Title: Phosphoproteome of human BL-2 Burkitt lymphoma cells after B cell receptor stimulation with anti-IgM (1 to 221 of 6200)

BL-2 is a human Burkitt lymphoma cell line that carries IgM B cell receptors on its surface. Cells were kept in DMSO solvent for 3 h and then either left alone or stimulated for 30 min with goat anti-IgM F(ab')2 fragments, which cross-link the receptor and switch on SYK, BTK, PI3K, MAPK and other downstream signalling. Phosphopeptides were enriched by IMAC after TMT labelling.

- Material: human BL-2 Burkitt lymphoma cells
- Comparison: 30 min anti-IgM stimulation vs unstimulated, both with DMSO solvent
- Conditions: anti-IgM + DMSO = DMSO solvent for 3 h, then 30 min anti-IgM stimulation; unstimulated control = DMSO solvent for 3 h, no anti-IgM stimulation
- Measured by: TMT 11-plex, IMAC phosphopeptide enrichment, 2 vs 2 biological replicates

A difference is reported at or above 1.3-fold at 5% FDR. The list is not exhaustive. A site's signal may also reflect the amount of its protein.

Of 25331 phosphorylation sites tested, 3773 were higher and 2427 lower in “anti-IgM + DMSO” than in “unstimulated control”.

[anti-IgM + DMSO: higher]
- ARF GTPase-activating protein GIT2 (GIT2 S361) [Q14161] | 17×, 2/2 agree, q=9e-05
- E3 SUMO-protein ligase RanBP2 (RANBP2 S1894) [P49792] | 13×, 2/2 agree, q=0.0002
- TRAF-type zinc finger domain-containing protein 1 (TRAFD1 Y108) [O14545] | 13×, 2/2 agree, q=0.0001
- Ezrin (EZR Y354) [P15311] | 12×, 2/2 agree, q=0.0001
- CD2-associated protein (CD2AP Y541) [Q9Y5K6] | 11×, 2/2 agree, q=0.0003
- Guanine nucleotide exchange factor VAV3 (VAV3 S567) [Q9UKW4] | 11×, 2/2 agree, q=9e-05
- Huntingtin-interacting protein K (HYPK Y41) [Q9NX55] | 10×, 2/2 agree, q=0.0001
- Elongation factor 1-beta (EEF1B2 Y126) [P24534] | 10×, 2/2 agree, q=8e-05
- Nuclear pore complex protein Nup214 (NUP214 S974) [P35658] | 10×, 2/2 agree, q=0.0001
- Phosphatidylinositol 3,4,5-trisphosphate 5-phosphatase 1 (INPP5D S883) [Q92835] | 9.8×, 2/2 agree, q=0.0003
- F-BAR domain only protein 1 (FCHO1 Y358) [O14526] | 9.6×, 2/2 agree, q=0.0001
- Phosphatidylinositol-binding clathrin assembly protein (PICALM T301) [Q13492] | 9.3×, 2/2 agree, q=0.0001
- Mothers against decapentaplegic homolog 5 (SMAD5 T322) [Q99717] | 9×, 2/2 agree, q=0.0002
- Phosphatidylinositol 3,4,5-trisphosphate 5-phosphatase 1 (INPP5D S991) [Q92835] | 8.7×, 2/2 agree, q=0.0001
- E3 ubiquitin-protein ligase UBR4 (UBR4 S365) [Q5T4S7] | 8.2×, 2/2 agree, q=8e-05
- Nuclear receptor coactivator 6 (NCOA6 S2043) [Q14686] | 8.2×, 2/2 agree, q=0.0001
- E3 ubiquitin-protein ligase UBR4 (UBR4 S362) [Q5T4S7] | 8×, 2/2 agree, q=8e-05
- Tyrosine-protein kinase ZAP-70 (ZAP70 Y248) [P43403] | 7.6×, 2/2 agree, q=0.0003
- Coiled-coil domain-containing protein 86 (CCDC86 S218) [Q9H6F5] | 7.2×, 2/2 agree, q=8e-05
- LIM domain only protein 7 (LMO7 S926) [Q8WWI1] | 7.2×, 2/2 agree, q=0.0001
- T-lymphocyte activation antigen CD86 (CD86 S320) [P42081] | 7×, 2/2 agree, q=9e-05
- Rho GTPase-activating protein 30 (ARHGAP30 S709) [Q7Z6I6] | 7×, 2/2 agree, q=8e-05
- Ataxin-1-like (ATXN1L S615) [P0C7T5] | 6.8×, 2/2 agree, q=0.0001
- Myristoylated alanine-rich C-kinase substrate (MARCKS S101) [P29966] | 6.8×, 2/2 agree, q=0.0001
- Hematopoietic lineage cell-specific protein (HCLS1 Y140) [P14317] | 6.7×, 2/2 agree, q=0.0002
- Cytoplasmic protein NCK2 (NCK2 S187) [O43639] | 6.7×, 2/2 agree, q=0.0001
- Glutamine--tRNA ligase (QARS1 T47) [P47897] | 6.7×, 2/2 agree, q=0.0001
- Hematopoietic lineage cell-specific protein (HCLS1 Y177) [P14317] | 6.6×, 2/2 agree, q=0.0002
- Beta-arrestin-2 (ARRB2 Y404) [P32121] | 6.6×, 2/2 agree, q=0.0002
- Staphylococcal nuclease domain-containing protein 1 (SND1 S642) [Q7KZF4] | 6.6×, 2/2 agree, q=0.0002
- Activating signal cointegrator 1 complex subunit 3 (ASCC3 S193) [Q8N3C0] | 6.5×, 2/2 agree, q=0.0001
- Rho family-interacting cell polarization regulator 2 (RIPOR2 S175) [Q9Y4F9] | 6.4×, 2/2 agree, q=0.0002
- Tyrosine-protein kinase SYK (SYK Y296) [P43405] | 6.4×, 2/2 agree, q=8e-05
- Coiled-coil domain-containing protein 86 (CCDC86 S217) [Q9H6F5] | 6.3×, 2/2 agree, q=0.0005
- Switch-associated protein 70 (SWAP70 Y517) [Q9UH65] | 6.2×, 2/2 agree, q=8e-05
- Actin, cytoplasmic 1 (ACTB Y53) [P60709] | 6.1×, 2/2 agree, q=0.0001
- Phosphatidylinositol-binding clathrin assembly protein (PICALM S315) [Q13492] | 6.1×, 2/2 agree, q=0.0002
- Tyrosine-protein kinase SYK (SYK Y364) [P43405] | 6.1×, 2/2 agree, q=0.0002
- Phosphatidylinositol 3,4,5-trisphosphate 5-phosphatase 1 (INPP5D S35) [Q92835] | 6×, 2/2 agree, q=0.0002
- ETS translocation variant 3 (ETV3 S29) [P41162] | 5.9×, 2/2 agree, q=0.0009
- SHC-transforming protein 1 (SHC1 S115) [P29353] | 5.9×, 2/2 agree, q=0.0001
- Mitogen-activated protein kinase kinase kinase kinase 1 (MAP4K1 S367) [Q92918] | 5.9×, 2/2 agree, q=0.0002
- Epidermal growth factor receptor substrate 15-like 1 (EPS15L1 S697) [Q9UBC2] | 5.8×, 2/2 agree, q=0.0001
- Iron-responsive element-binding protein 2 (IREB2 S177) [P48200] | 5.8×, 2/2 agree, q=0.0003
- Splicing factor U2AF 35 kDa subunit (U2AF1 S61) [P0DN76] | 5.6×, 2/2 agree, q=0.0002
- Hepatocyte growth factor-regulated tyrosine kinase substrate (HGS Y289) [O14964] | 5.6×, 2/2 agree, q=0.0001
- Helicase SRCAP (SRCAP S2725) [Q6ZRS2] | 5.6×, 2/2 agree, q=0.01
- Rho guanine nucleotide exchange factor 18 (ARHGEF18 S1348) [Q6ZSZ5] | 5.6×, 2/2 agree, q=0.0002
- Ribonuclease P protein subunit p30 (RPP30 S251) [P78346] | 5.6×, 2/2 agree, q=0.0001
- Protein PML (PML S480) [P29590] | 5.5×, 2/2 agree, q=0.0003
- La-related protein 1 (LARP1 Y699) [Q6PKG0] | 5.4×, 2/2 agree, q=0.0002
- Adapter molecule crk (CRK Y136) [P46108] | 5.4×, 2/2 agree, q=0.0002
- Mitogen-activated protein kinase kinase kinase kinase 3 (MAP4K3 S661) [Q8IVH8] | 5.4×, 2/2 agree, q=0.0002
- Zinc finger and BTB domain-containing protein 5 (ZBTB5 S196) [O15062] | 5.3×, 2/2 agree, q=8e-05
- Elongin-A (ELOA S137) [Q14241] | 5.3×, 2/2 agree, q=0.0002
- Nucleoporin p58/p45 (NUP58 T445) [Q9BVL2] | 5.3×, 2/2 agree, q=0.0002
- Elongation factor 1-delta (EEF1D Y182) [P29692] | 5.3×, 2/2 agree, q=0.0001
- Translocon-associated protein subunit gamma (SSR3 S105) [Q9UNL2] | 5.3×, 2/2 agree, q=8e-05
- Epidermal growth factor receptor substrate 15 (EPS15 S746) [P42566] | 5.2×, 2/2 agree, q=0.0005
- Protein DDI1 homolog 2 (DDI2 S194) [Q5TDH0] | 5.2×, 2/2 agree, q=0.0001
- Lysine-specific demethylase 3B (KDM3B S278) [Q7LBC6] | 5.2×, 2/2 agree, q=0.0001
- SH3 domain-containing kinase-binding protein 1 (SH3KBP1 T355) [Q96B97] | 5.2×, 2/2 agree, q=0.0004
- WD repeat-containing protein 91 (WDR91 T299) [A4D1P6] | 5.2×, 2/2 agree, q=0.0001
- Suppressor of cytokine signaling 6 (SOCS6 S70) [O14544] | 5.1×, 2/2 agree, q=0.0005
- Protein PML (PML S512) [P29590] | 5.1×, 2/2 agree, q=0.0001
- Uncharacterized protein C1orf198 (C1orf198 S162) [Q9H425] | 5.1×, 2/2 agree, q=0.005
- Ras and Rab interactor-like protein (RINL S271) [Q6ZS11] | 5.1×, 2/2 agree, q=0.001
- CDKN2A-interacting protein (CDKN2AIP S131) [Q9NXV6] | 5×, 2/2 agree, q=8e-05
- Disheveled-associated activator of morphogenesis 1 (DAAM1 S678) [Q9Y4D1] | 5×, 2/2 agree, q=0.0001
- Glycylpeptide N-tetradecanoyltransferase 1 (NMT1 S83) [P30419] | 5×, 2/2 agree, q=0.0002
- CD2-associated protein (CD2AP T575) [Q9Y5K6] | 4.9×, 2/2 agree, q=0.0001
- Programmed cell death 6-interacting protein (PDCD6IP S108) [Q8WUM4] | 4.9×, 2/2 agree, q=0.0002
- Histone acetyltransferase KAT5 (KAT5 T195 and/or S202) [Q92993] | 4.9×, 2/2 agree, q=0.0003
- Fatty acid synthase (FASN S831) [P49327] | 4.9×, 2/2 agree, q=8e-05
- Monocarboxylate transporter 1 (SLC16A1 S213) [P53985] | 4.9×, 2/2 agree, q=0.0001
- Protein PRRC2B (PRRC2B S1754) [Q5JSZ5] | 4.9×, 2/2 agree, q=0.0002
- Anion exchange protein 2 (SLC4A2 S296 and/or T309) [P04920] | 4.9×, 2/2 agree, q=0.0008
- Ankyrin repeat domain-containing protein 17 (ANKRD17 S1621) [O75179] | 4.9×, 2/2 agree, q=0.0001
- 1-phosphatidylinositol 4,5-bisphosphate phosphodiesterase gamma-2 (PLCG2 Y1245) [P16885] | 4.9×, 2/2 agree, q=0.0002
- DENN domain-containing protein 1A (DENND1A T923) [Q8TEH3] | 4.8×, 2/2 agree, q=0.0003
- mRNA decay activator protein ZFP36L1 (ZFP36L1 S92) [Q07352] | 4.8×, 2/2 agree, q=0.0002
- Double-stranded RNA-specific adenosine deaminase (ADAR T601) [P55265] | 4.8×, 2/2 agree, q=8e-05
- E3 UFM1-protein ligase 1 (UFL1 Y751) [O94874] | 4.8×, 2/2 agree, q=0.0002
- Negative elongation factor A (NELFA T277) [Q9H3P2] | 4.8×, 2/2 agree, q=8e-05
- Intersectin-2 (ITSN2 Y553) [Q9NZM3] | 4.8×, 2/2 agree, q=8e-05
- GRB2-associated-binding protein 1 (GAB1 S209) [Q13480] | 4.7×, 2/2 agree, q=0.0006
- Nuclear factor NF-kappa-B p100 subunit (NFKB2 S858) [Q00653] | 4.7×, 2/2 agree, q=0.0002
- Tyrosine-protein phosphatase non-receptor type 11 (PTPN11 Y542) [Q06124] | 4.7×, 2/2 agree, q=0.0001
- E3 SUMO-protein ligase RanBP2 (RANBP2 T2503) [P49792] | 4.7×, 2/2 agree, q=0.0002
- Transcription elongation factor A protein 1 (TCEA1 S81) [P23193] | 4.7×, 2/2 agree, q=0.0001
- EH domain-binding protein 1 (EHBP1 S649) [Q8NDI1] | 4.7×, 2/2 agree, q=9e-05
- Vesicle-associated membrane protein-associated protein A (VAPA S214) [Q9P0L0] | 4.6×, 2/2 agree, q=0.0007
- Proliferation marker protein Ki-67 (MKI67 S3249) [P46013] | 4.6×, 2/2 agree, q=0.002
- Phosphatidylinositol 3,4,5-trisphosphate 5-phosphatase 1 (INPP5D S994) [Q92835] | 4.6×, 2/2 agree, q=0.0003
- Ethylmalonyl-CoA decarboxylase (ECHDC1 S16) [Q9NTX5] | 4.6×, 2/2 agree, q=0.0003
- GTP-binding nuclear protein Ran (RAN S135) [P62826] | 4.6×, 2/2 agree, q=8e-05
- SHC-transforming protein 1 (SHC1 S213) [P29353] | 4.6×, 2/2 agree, q=0.002
- MICAL-like protein 1 (MICALL1 S588) [Q8N3F8] | 4.6×, 2/2 agree, q=0.0002
- Phosphatidylinositol 3,4,5-trisphosphate 5-phosphatase 2 (INPPL1 T306) [O15357] | 4.6×, 2/2 agree, q=8e-05
- Putative RNA polymerase II subunit B1 CTD phosphatase RPAP2 (RPAP2 T154) [Q8IXW5] | 4.5×, 2/2 agree, q=0.0002
- Splicing factor, proline- and glutamine-rich (SFPQ Y698) [P23246] | 4.5×, 2/2 agree, q=0.007
- Sushi domain-containing protein 3 (SUSD3 S143) [Q96L08] | 4.5×, 2/2 agree, q=0.0003
- Rab GTPase-binding effector protein 1 (RABEP1 S511) [Q15276] | 4.5×, 2/2 agree, q=0.0003
- Signal transducing adapter molecule 2 (STAM2 Y291) [O75886] | 4.5×, 2/2 agree, q=0.0002
- Nuclear receptor subfamily 4immunitygroup A member 1 (NR4A1 S351) [P22736] | 4.5×, 2/2 agree, q=0.0003
- Protein capicua homolog (CIC S1186) [Q96RK0] | 4.5×, 2/2 agree, q=0.0002
- DNA (cytosine-5)-methyltransferase 1 (DNMT1 S152) [P26358] | 4.5×, 2/2 agree, q=8e-05
- THO complex subunit 5 (THOC5 T328) [Q13769] | 4.5×, 2/2 agree, q=0.0001
- Protein kinase C delta type (PRKCD S133) [Q05655] | 4.5×, 2/2 agree, q=0.0001
- B-cell linker protein (BLNK T135) [Q8WV28] | 4.5×, 2/2 agree, q=8e-05
- Disintegrin and metalloproteinase domain-containing protein 17 (ADAM17 S785) [P78536] | 4.5×, 2/2 agree, q=0.0001

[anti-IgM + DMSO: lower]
- Myc-associated zinc finger protein (MAZ T213) [P56270] | 10×, 2/2 agree, q=8e-05
- Zinc finger protein 40 (HIVEP1 S779) [P15822] | 9.3×, 2/2 agree, q=8e-05
- Transcriptional repressor CTCF (CTCF T289) [P49711] | 8.9×, 2/2 agree, q=8e-05
- Zinc finger protein 384 (ZNF384 T368) [Q8TF68] | 8.8×, 2/2 agree, q=0.0002
- Proliferation marker protein Ki-67 (MKI67 T1213) [P46013] | 8.7×, 2/2 agree, q=8e-05
- Protein capicua homolog (CIC S1345) [Q96RK0] | 8.5×, 2/2 agree, q=0.0001
- Transcriptional repressor CTCF (CTCF T317) [P49711] | 7.7×, 2/2 agree, q=0.0001
- Proliferation marker protein Ki-67 (MKI67 T1699) [P46013] | 7.5×, 2/2 agree, q=0.0004
- Proliferation marker protein Ki-67 (MKI67 S1628) [P46013] | 7.2×, 2/2 agree, q=0.0002
- Zinc finger protein 460 (ZNF460 T443) [Q14592] | 7.2×, 2/2 agree, q=0.001
- Proliferation marker protein Ki-67 (MKI67 S2002) [P46013] | 6.9×, 2/2 agree, q=9e-05
- PR domain zinc finger protein 15 (PRDM15 T713) [P57071] | 6.8×, 2/2 agree, q=0.0001
- Proliferation marker protein Ki-67 (MKI67 T1531) [P46013] | 6.7×, 2/2 agree, q=0.0001
- Proliferation marker protein Ki-67 (MKI67 T2325) [P46013] | 6.7×, 2/2 agree, q=0.0002
- Proliferation marker protein Ki-67 (MKI67 T1503) [P46013] | 6.6×, 2/2 agree, q=0.0001
- Transcription factor HIVEP2 (HIVEP2 S565) [P31629] | 6.4×, 2/2 agree, q=0.0001
- Zinc finger and BTB domain-containing protein 14 (ZBTB14 T300) [O43829] | 6.2×, 2/2 agree, q=8e-05
- Nucleolin (NCL T84) [P19338] | 6.1×, 2/2 agree, q=8e-05
- Zinc finger protein 787 (ZNF787 T89) [Q6DD87] | 6×, 2/2 agree, q=0.0001
- Ribosomal L1 domain-containing protein 1 (RSL1D1 T415) [O76021] | 5.9×, 2/2 agree, q=0.0001
- Proliferation marker protein Ki-67 (MKI67 S1815) [P46013] | 5.7×, 2/2 agree, q=0.0001
- Hyaluronan mediated motility receptor (HMMR T703) [O75330] | 5.7×, 2/2 agree, q=0.0002
- Proliferation marker protein Ki-67 (MKI67 T2268) [P46013] | 5.5×, 2/2 agree, q=0.0001
- Transcriptional repressor protein YY1 (YY1 T348) [P25490] | 5.5×, 2/2 agree, q=8e-05
- DNA-binding protein REPIN1 (REPIN1 T398) [Q9BWE0] | 5.5×, 2/2 agree, q=0.0001
- Zinc finger protein with KRAB and SCAN domains 1 (ZKSCAN1 T428) [P17029] | 5.5×, 2/2 agree, q=8e-05
- Proliferation marker protein Ki-67 (MKI67 T1167) [P46013] | 5.5×, 2/2 agree, q=8e-05
- Treacle protein (TCOF1 T316) [Q13428] | 5.5×, 2/2 agree, q=0.002
- Treacle protein (TCOF1 T310) [Q13428] | 5.4×, 2/2 agree, q=0.0002
- Zinc finger protein 143 (ZNF143 T322) [P52747] | 5.4×, 2/2 agree, q=0.0001
- Proliferation marker protein Ki-67 (MKI67 S1291) [P46013] | 5.4×, 2/2 agree, q=0.0001
- Zinc finger and BTB domain-containing protein 24 (ZBTB24 T317) [O43167] | 5.3×, 2/2 agree, q=0.0001
- Gamma-interferon-inducible protein 16 (IFI16 T123) [Q16666] | 5.2×, 2/2 agree, q=0.0002
- Nucleolin (NCL T106) [P19338] | 5.2×, 2/2 agree, q=8e-05
- FYVE, RhoGEF and PH domain-containing protein 6 (FGD6 S417) [Q6ZV73] | 5.2×, 2/2 agree, q=0.002
- Proliferation marker protein Ki-67 (MKI67 T2389) [P46013] | 5.1×, 2/2 agree, q=0.0001
- Proliferation marker protein Ki-67 (MKI67 T2773) [P46013] | 5.1×, 2/2 agree, q=0.0004
- Zinc finger protein 296 (ZNF296 T409) [Q8WUU4] | 5×, 2/2 agree, q=8e-05
- Proliferation marker protein Ki-67 (MKI67 T2426) [P46013] | 4.9×, 2/2 agree, q=0.0006
- Zinc finger Y-chromosomal protein (ZFY S539) [P08048] | 4.9×, 2/2 agree, q=0.0003
- Ubiquitin carboxyl-terminal hydrolase 36 (USP36 S692) [Q9P275] | 4.8×, 2/2 agree, q=0.0001
- Proliferation marker protein Ki-67 (MKI67 T761) [P46013] | 4.8×, 2/2 agree, q=9e-05
- Serine/threonine-protein kinase RIO1 (RIOK1 T107) [Q9BRS2] | 4.7×, 2/2 agree, q=0.0002
- Zinc finger protein PLAGL2 (PLAGL2 T214) [Q9UPG8] | 4.7×, 2/2 agree, q=0.0003
- Histone acetyltransferase KAT6A (KAT6A S420) [Q92794] | 4.7×, 2/2 agree, q=0.0003
- Zinc finger protein 628 (ZNF628 T199) [Q5EBL2] | 4.7×, 2/2 agree, q=0.0004
- Ribonucleoprotein PTB-binding 1 (RAVER1 S512) [Q8IY67] | 4.7×, 2/2 agree, q=0.0005
- Ankyrin repeat and LEM domain-containing protein 2 (ANKLE2 T541) [Q86XL3] | 4.7×, 2/2 agree, q=0.0004
- Chromatin assembly factor 1 subunit A (CHAF1A S329) [Q13111] | 4.7×, 2/2 agree, q=0.0006
- Proliferation marker protein Ki-67 (MKI67 T1801) [P46013] | 4.6×, 2/2 agree, q=0.0003
- Cytoskeleton-associated protein 2 (CKAP2 T584) [Q8WWK9] | 4.6×, 2/2 agree, q=0.0001
- Nucleolar and coiled-body phosphoprotein 1 (NOLC1 T597) [Q14978] | 4.6×, 2/2 agree, q=0.0001
- Nucleolin (NCL T121) [P19338] | 4.5×, 2/2 agree, q=8e-05
- PH-interacting protein (PHIP T1480) [Q8WWQ0] | 4.5×, 2/2 agree, q=0.0001
- Nucleus accumbens-associated protein 1 (NACC1 S188) [Q96RE7] | 4.5×, 2/2 agree, q=0.0002
- BEN domain-containing protein 3 (BEND3 S68) [Q5T5X7] | 4.5×, 2/2 agree, q=0.0003
- Proliferation marker protein Ki-67 (MKI67 T347) [P46013] | 4.5×, 2/2 agree, q=0.0001
- Zinc finger protein 215 (ZNF215 T485) [Q9UL58] | 4.4×, 2/2 agree, q=0.0002
- UPF0711 protein C18orf21 (C18orf21 T139) [Q32NC0] | 4.4×, 2/2 agree, q=0.0003
- Tyrosine-protein kinase BAZ1B (BAZ1B S204) [Q9UIG0] | 4.4×, 2/2 agree, q=0.0001
- Nucleophosmin (NPM1 S139) [P06748] | 4.4×, 2/2 agree, q=0.0002
- Chromosome alignment-maintaining phosphoprotein 1 (CHAMP1 S615) [Q96JM3] | 4.4×, 2/2 agree, q=0.0001
- Proliferation marker protein Ki-67 (MKI67 S1937) [P46013] | 4.3×, 2/2 agree, q=0.0001
- Proliferation marker protein Ki-67 (MKI67 T1784) [P46013] | 4.3×, 2/2 agree, q=8e-05
- Proliferation marker protein Ki-67 (MKI67 T1393) [P46013] | 4.3×, 2/2 agree, q=0.0002
- Krueppel-like factor 13 (KLF13 T192) [Q9Y2Y9] | 4.3×, 2/2 agree, q=0.0001
- Tyrosine-protein kinase BAZ1B (BAZ1B S329) [Q9UIG0] | 4.3×, 2/2 agree, q=0.0001
- Nucleolar and coiled-body phosphoprotein 1 (NOLC1 S397) [Q14978] | 4.3×, 2/2 agree, q=8e-05
- Proliferation marker protein Ki-67 (MKI67 T2259) [P46013] | 4.2×, 2/2 agree, q=0.0002
- Nucleolar and coiled-body phosphoprotein 1 (NOLC1 S508) [Q14978] | 4.2×, 2/2 agree, q=0.0001
- Zinc finger protein 740 (ZNF740 T124) [Q8NDX6] | 4.2×, 2/2 agree, q=0.005
- Nucleolin (NCL T76) [P19338] | 4.2×, 2/2 agree, q=0.0002
- Calcium/calmodulin-dependent protein kinase type II subunit delta (CAMK2D T287) [Q13557] | 4.2×, 2/2 agree, q=0.001
- DNA-binding protein Ikaros (IKZF1 S196) [Q13422] | 4.2×, 2/2 agree, q=0.0001
- Proliferation marker protein Ki-67 (MKI67 T2305) [P46013] | 4.2×, 2/2 agree, q=0.0002
- Proliferation marker protein Ki-67 (MKI67 T1869) [P46013] | 4.2×, 2/2 agree, q=0.0001
- Nuclear pore complex protein Nup153 (NUP153 S1463) [P49790] | 4.2×, 2/2 agree, q=0.0002
- Proliferation marker protein Ki-67 (MKI67 T1775) [P46013] | 4.2×, 2/2 agree, q=0.0001
- Proliferation marker protein Ki-67 (MKI67 T2203) [P46013] | 4.2×, 2/2 agree, q=8e-05
- Tumor protein D54 (TPD52L2 S166) [O43399] | 4.1×, 2/2 agree, q=0.0002
- Tumor protein D52 (TPD52 S176) [P55327] | 4.1×, 2/2 agree, q=0.0001
- Transcription factor AP-4 (TFAP4 S55) [Q01664] | 4.1×, 2/2 agree, q=0.0001
- Proliferation marker protein Ki-67 (MKI67 T1176) [P46013] | 4.1×, 2/2 agree, q=8e-05
- Centromere protein C (CENPC S274 and/or S277) [Q03188] | 4.1×, 2/2 agree, q=0.0008
- Leydig cell tumor 10 kDa protein homolog (C19orf53 S99) [Q9UNZ5] | 4.1×, 2/2 agree, q=0.0009
- Rho GTPase-activating protein 19 (ARHGAP19 T404) [Q14CB8] | 4.1×, 2/2 agree, q=0.001
- Cell division cycle-associated protein 2 (CDCA2 T419) [Q69YH5] | 4.1×, 2/2 agree, q=0.0002
- Proliferation marker protein Ki-67 (MKI67 S621) [P46013] | 4.1×, 2/2 agree, q=0.0005
- Telomere-associated protein RIF1 (RIF1 S2196) [Q5UIP0] | 4×, 2/2 agree, q=0.0002
- 40S small subunit processome assembly factor 1 (FSAF1 S135) [Q8NDD1] | 4×, 2/2 agree, q=0.0002
- Zinc finger protein 784 (ZNF784 T247) [Q8NCA9] | 4×, 2/2 agree, q=0.0008
- Centromere-associated protein E (CENPE S2605) [Q02224] | 4×, 2/2 agree, q=0.0004
- Anillin (ANLN T364) [Q9NQW6] | 4×, 2/2 agree, q=0.0002
- Myb-binding protein 1A (MYBBP1A S1290) [Q9BQG0] | 4×, 2/2 agree, q=0.0001
- Transcription factor EB (TFEB S332) [P19484] | 4×, 2/2 agree, q=0.0003
- Protein ITPRID2 (ITPRID2 S153) [P28290] | 4×, 2/2 agree, q=0.0002
- Membrane-associated tyrosine- and threonine-specific cdc2-inhibitory kinase (PKMYT1 S160) [Q99640] | 4×, 2/2 agree, q=0.0002
- Proliferation marker protein Ki-67 (MKI67 S2299) [P46013] | 3.9×, 2/2 agree, q=0.0004
- Elongin-A (ELOA S384) [Q14241] | 3.9×, 2/2 agree, q=0.0002
- Proliferation marker protein Ki-67 (MKI67 T1476) [P46013] | 3.9×, 2/2 agree, q=0.0002
- G2 and S phase-expressed protein 1 (GTSE1 S458) [Q9NYZ3] | 3.9×, 2/2 agree, q=0.0002
- ATP-dependent RNA helicase DDX3X (DDX3X S61) [O00571] | 3.9×, 2/2 agree, q=0.0007
- E3 ubiquitin-protein ligase RAD18 (RAD18 T118) [Q9NS91] | 3.9×, 2/2 agree, q=0.0003
- Nitric oxide synthase-interacting protein (NOSIP T168) [Q9Y314] | 3.9×, 2/2 agree, q=0.0001
- Proliferation marker protein Ki-67 (MKI67 T1923) [P46013] | 3.9×, 2/2 agree, q=8e-05
- Rap guanine nucleotide exchange factor 1 (RAPGEF1 T29) [Q13905] | 3.9×, 2/2 agree, q=0.0005
- Proliferation marker protein Ki-67 (MKI67 T1233) [P46013] | 3.9×, 2/2 agree, q=0.0001
- Calcium/calmodulin-dependent protein kinase type II subunit gamma (CAMK2G T287) [Q13555] | 3.8×, 2/2 agree, q=0.0004
- SWI/SNF-related matrix-associated actin-dependent regulator of chromatin subfamily A member 5 (SMARCA5 S755) [O60264] | 3.8×, 2/2 agree, q=0.0002
- Chromobox protein homolog 8 (CBX8 T234) [Q9HC52] | 3.8×, 2/2 agree, q=0.0004

Many of the strongest gains are tyrosine sites on known receptor-proximal and cytoskeletal signalling proteins, such as HS1 (HCLS1 Y140, Y177), ZAP-70, ezrin and CD2AP, which fits kinase activation downstream of the receptor. The losses are dominated by threonine sites in C2H2 zinc-finger transcription factors (MAZ, CTCF, ZNF384, YY1 and others) and by many Ki-67 sites. These resemble sites that are typically phosphorylated in mitosis, which points to a drop in mitotic kinase activity or in the share of mitotic cells within 30 min.